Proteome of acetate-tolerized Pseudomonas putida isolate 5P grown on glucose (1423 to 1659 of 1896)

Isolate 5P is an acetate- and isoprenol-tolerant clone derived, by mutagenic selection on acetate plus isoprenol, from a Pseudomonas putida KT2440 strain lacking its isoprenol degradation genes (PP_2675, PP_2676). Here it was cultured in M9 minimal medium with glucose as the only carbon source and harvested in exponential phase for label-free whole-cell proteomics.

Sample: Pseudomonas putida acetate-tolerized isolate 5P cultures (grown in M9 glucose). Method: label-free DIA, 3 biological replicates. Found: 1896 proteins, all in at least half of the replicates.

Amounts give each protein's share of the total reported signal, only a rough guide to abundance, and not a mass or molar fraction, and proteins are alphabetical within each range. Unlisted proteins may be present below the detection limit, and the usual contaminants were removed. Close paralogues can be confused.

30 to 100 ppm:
gene name	name
anmK	Anhydro-N-acetylmuramic acid kinase
arcD	Arginine/ornithine antiporter
argE	Acetylornithine deacetylase
aroE-1	Shikimate dehydrogenase (NADP(+))
aroE-2	Shikimate dehydrogenase (NADP(+))
benD	Cis-diol dehydrogenase
bkdB	2-oxoisovalerate dehydrogenase, lipoamide acyltransferase component
bolA	BolA protein
cobJ	Precorrin-3B C17-methyltransferase
colR	DNA-binding response regulator ColR
copR	Transcriptional activator CopR
creA	CreA protein
cysQ	3'(2'),5'-bisphosphate nucleotidase
czrR-1	DNA-binding response regulator CzrR
dxr	1-deoxy-D-xylulose 5-phosphate reductoisomerase
flgK	Flagellar hook-associated protein FlgK
fliM	Flagellar motor switch protein FliM
fliN	Flagellar motor switch protein FliN
ftsX	Cell division protein FtsX
gatC	Aspartyl/glutamyl-tRNA(Asn/Gln) amidotransferase subunit C
ihfB	Integration host factor subunit beta
ldhA	D-lactate dehydrogenase
lexA1	LexA repressor 1
lolB	Outer-membrane lipoprotein LolB
lolC	Lipoprotein releasing system, permease protein
lolE	Lipoprotein releasing system, permease protein
mexT	Transcriptional regulator MexT
mltB	Membrane-bound lytic murein transglycosylase B
mutM	Formamidopyrimidine-DNA glycosylase
nadA	Quinolinate synthase A
pcaB	3-carboxy-cis,cis-muconate cycloisomerase
pdxA	4-hydroxythreonine-4-phosphate dehydrogenase
pgi1	Glucose-6-phosphate isomerase 1
phaC	Poly(3-hydroxyalkanoate) polymerase 2
phoB	DNA-binding response regulator PhoB
phoU	Phosphate-specific transport system accessory protein PhoU
ppiA	Peptidyl-prolyl cis-trans isomerase
PP_0019	Uncharacterized protein
PP_0052	Metallo-beta-lactamase family protein
PP_0058	1-acyl-sn-glycerol-3-phosphate acyltransferase, putative
PP_0086	Dodecin flavoprotein
PP_0103	Cytochrome c oxidase subunit 2
PP_0140	Mce/MlaD domain-containing protein
PP_0251	Phosphatidic acid phosphatase type 2/haloperoxidase domain-containing protein
PP_0281	Amino acid ABC transporter, permease protein
PP_0335	Glutathione S-transferase family protein
PP_0408	Hydrolase or acyltransferase
PP_0425	OsmC family protein
PP_0509	Uncharacterized protein
PP_0749	Uncharacterized protein
PP_0804	Protein secretion ABC efflux system, permease and ATP-binding protein
PP_0805	Outer membrane efflux protein
PP_0807	Sigma-54 dependent transcriptional regulator
PP_0837	Regulator of flagellation
PP_0886	DUF541 domain-containing protein
PP_0925	Acyl-CoA dehydrogenase
PP_1017	Sugar ABC transporter, permease protein
PP_1020	Putative glucose-6-phosphate 1-epimerase
PP_1057	Transcriptional regulator, PadR family
PP_1069	Amino acid ABC transporter, permease protein
PP_1184	Dienelactone hydrolase family protein
PP_1204	Lipoprotein, putative
PP_1209	Cold-shock domain family protein
PP_1218	Acyl-CoA thioesterase
PP_1262	Transcriptional regulator, LysR family
PP_1313	Transcriptional regulator, AraC family
PP_1406	DUF4917 domain-containing protein
PP_1502	OmpA family protein
PP_1617	Esterase, putative
PP_1628	CinA domain protein
PP_1631	AMP nucleosidase
PP_1695	Sodium-solute symporter/sensory box histidine kinase/response regulator, putative
PP_1743	Sodium:solute symporter family protein
PP_1877	GAF domain protein
PP_1918	Endolytic murein transglycosylase
PP_1967	Deoxyribonuclease, TatD family
PP_1999	Bacteriocin production protein
PP_2147	Peptidoglycan-binding protein CsiV
PP_2161	Chromosome partitioning protein ParA
PP_2165	Response regulator
PP_2306	Lipoprotein, putative
PP_2307	CHAD domain-containing protein
PP_2308	Acyl-CoA thioesterase II, putative
PP_2330	ATP-grasp domain-containing protein
PP_2387	SGNH/GDSL hydrolase family protein
PP_2436	Transcriptional regulator, LysR family
PP_2462	Lipoprotein
PP_2476	Alcohol dehydrogenase, zinc-containing
PP_2533	D-isomer specific 2-hydroxyacid dehydrogenase family protein
PP_2545	Trans-aconitate methyltransferase, putative
PP_2700	AhpC/TSA family protein
PP_2745	Universal stress protein family
PP_2853	Transporter
PP_3024	ATP-binding protein
PP_3067	PIN like domain-containing protein
PP_3093	Type VI secretion system baseplate subunit TssK
PP_3134	Conserved domain protein
PP_3139	Glycosyl transferase, group 1 family protein
PP_3290	Universal stress protein family
PP_3364	Response regulator
PP_3441	Uncharacterized protein
PP_3546	Sensory box histidine kinase/response regulator
PP_3591	Malate dehydrogenase, putative
PP_3636	Sulfonate ABC transporter, periplasmic sulfonate-binding protein, putative
PP_3720	NAD(P)H quinone oxidoreductase, putative
PP_3797	Peptidase
PP_3802	Cation ABC transporter, ATP-binding protein, putative
PP_3931	Transporter, sodium/sulfate symporter family
PP_4066	Enoyl-CoA hydratase, putative
PP_4100	Transcriptional regulator, Cro/CI family
PP_4154	ThrB family protein/aminotransferase, class III
PP_4200	Solute-binding protein family 3/N-terminal domain-containing protein
PP_4204	Transcriptional regulator, Cro/CI family
PP_4285	5-hydroxyisourate hydrolase
PP_4308	Transcriptional regulator, AsnC family
PP_4503	DNA-binding response regulator
PP_4515	Transcriptional regulator, MarR family
PP_4521	Aerotaxis receptor, putative
PP_4579	Transcriptional regulator, LysR family
PP_4585	RNA methyltransferase, TrmH family
PP_4620	Fumarylacetoacetase
PP_4657	Metallopeptidase, zinc binding
PP_4668	Transcriptional regulator, LysR family
PP_4753	N-methylproline demethylase, putative
PP_4824	Sensor histidine kinase/response regulator
PP_4857	Uncharacterized protein YhjG
PP_4943	Glycosyl transferase, putative
PP_4971	Membrane-bound lytic murein transglycosylase A
PP_4985	Ribosomal RNA small subunit methyltransferase E
PP_5021	Methyl-accepting chemotaxis transducer
PP_5023	Amino acid ABC transporter, permease protein
PP_5144	NRDE family protein
PP_5156	DUF4399 domain-containing protein
PP_5305	Epimerase/dehydratase-related protein
PP_5330	Major facilitator family transporter
PP_5365	Cyclopropane-fatty-acyl-phospholipid synthase, putative
rbsB	Ribose ABC transporter, periplasmic ribose-binding protein
recN	DNA repair protein RecN
rep	ATP-dependent DNA helicase Rep
rlmH	Ribosomal RNA large subunit methyltransferase H
rsmB	Ribosomal RNA small subunit methyltransferase B
rsmJ	Ribosomal RNA small subunit methyltransferase J
ruvA	Holliday junction branch migration complex subunit RuvA
sbcD	Exonuclease SbcD
selD	Selenide, water dikinase
trpF	N-(5'-phosphoribosyl)anthranilate isomerase
truD	tRNA pseudouridine synthase D
wbpZ	Glycosyl transferase WbpZ
xseA	Exodeoxyribonuclease 7 large subunit
xseB	Exodeoxyribonuclease 7 small subunit

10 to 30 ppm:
gene	description
aer-1	Aerotaxis receptor Aer-1
cmoB	tRNA U34 carboxymethyltransferase
coq7	3-demethoxyubiquinol 3-hydroxylase
cpoB	Cell division coordinator CpoB
dsbE	Thiol:disulfide interchange protein DsbE
erpA	Iron-sulfur cluster insertion protein ErpA
fdhE	Protein FdhE homolog
folK-2	2-amino-4-hydroxy-6-hydroxymethyldihydropteridine pyrophosphokinase
fruA	Phosphotransferase system, fructose-specific IIBC component
glpE	Thiosulfate sulfurtransferase GlpE
glyA1	Serine hydroxymethyltransferase 1
hemA	Glutamyl-tRNA reductase
mdh	Probable malate dehydrogenase
mgtE	Magnesium transporter MgtE
nhaP2	K(+)/H(+) antiporter NhaP2
nuoM	NADH dehydrogenase I, M subunit
pfrA	Transcriptional regulator PfrA
phaN	Phenylacetic acid degradation transcriptional repressor
pilH	Type IV pili response regulator PilH
PP_0063	Lipid A biosynthesis lauroyl acyltransferase, putative
PP_0119	Transcriptional regulator, Fur family
PP_0120	Zinc ABC transporter, periplasmic zinc-binding protein ZnuA, putative
PP_0294	Glycine betaine/L-proline ABC transporter, ATP-binding subunit
PP_0296	Glycine betaine/L-proline ABC transporter, periplasmic binding protein
PP_0318	DUF904 domain-containing protein
PP_0354	CBS domain protein
PP_0357	ACT domain protein
PP_0488	Oxidoreductase, short chain dehydrogenase/reductase family
PP_0491	Formate dehydrogenase, cytochrome b556 subunit
PP_0576	Lipoprotein, putative
PP_0594	Transcriptional regulator, TetR family
PP_0696	Energy transducer TonB
PP_0777	Glutathione peroxidase
PP_0790	Inner membrane protein AmpE
PP_0797	DUF2383 domain-containing protein
PP_0938	YhdP central domain-containing protein
PP_1013	Histidine kinase
PP_1125	Helicase, putative
PP_1135	Uncharacterized protein
PP_1398	Flavin reductase like domain-containing protein
PP_1459	CBS domain protein
PP_1486	Polyamine ABC transporter, periplasmic polyamine-binding protein
PP_1497	Transcriptional regulator, TetR family
PP_1507	tRNA threonylcarbamoyladenosine biosynthesis protein TsaB
PP_1549	Transcriptional regulator, Cro/CI family
PP_2003	Lipoprotein
PP_2305	PNPLA domain-containing protein
PP_2448	Gamma-glutamylputrescine oxidase
PP_2460	Inosine-uridine preferring nucleoside hydrolase
PP_2583	Acetyltransferase, GNAT family
PP_2656	Phosphate-binding protein PstS
PP_3166	Catechol 1,2-dioxygenase
PP_3289	Acetyltransferase, GNAT family
PP_3800	Periplasmic protein
PP_4035	Transporter, NCS1 nucleoside transporter family
PP_4051	Malto-oligosyltrehalose trehalohydrolase
PP_4114	ATP-binding protein
PP_4316	D-isomer specific 2-hydroxyacid dehydrogenase family protein
PP_4377	Flagellin FlaG, putative
PP_4542	ABC transporter, ATP-binding protein/permease protein, putative
PP_4586	M61 glycyl aminopeptidase
PP_4622	Transcriptional regulator, IclR family
PP_4633	SMc04008-like domain-containing protein
PP_4652	Membrane protein, putative
PP_4689	Heme/hemin ABC transporter, periplasmic heme/hemin-binding protein
PP_4799	Muramoyltetrapeptide carboxypeptidase, putative
PP_4817	MaoC domain protein
PP_4904	Motility protein, MotB family
PP_4921	Transporter, NCS1 nucleoside transporter family
PP_4940	Glycosyltransferase
PP_4949	TldD/PmbA family protein
PP_5012	Ubiquinone biosynthesis accessory factor UbiJ
PP_5126	HDOD domain-containing protein
PP_5147	Hydrolase, haloacid dehalogenase-like family
PP_5175	HlyD family secretion protein
PP_5235	Ubiquinone biosynthesis accessory factor UbiK
PP_5263	GGDEF domain protein
PP_5332	Putative glucose-6-phosphate 1-epimerase
PP_5345	Acetyltransferase, GNAT family
pth	Peptidyl-tRNA hydrolase
pxpA2	5-oxoprolinase subunit A 2
rnz	Ribonuclease Z
sbcB	Exodeoxyribonuclease I
trkA	Potassium uptake protein TrkA
trmD	tRNA (guanine-N(1)-)-methyltransferase
uvrC	UvrABC system protein C
ydiU	Protein nucleotidyltransferase YdiU